5-Methyldeoxycytidine

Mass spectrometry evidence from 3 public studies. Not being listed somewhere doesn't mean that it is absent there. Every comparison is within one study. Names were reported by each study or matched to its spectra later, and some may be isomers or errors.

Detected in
* red blood cells (Homo sapiens): 1 study
* red blood cells (Homo sapiens with Babesia divergens): 1 study
* blood serum (Mus musculus): 1 study
* blood plasma (Rattus norvegicus): 1 study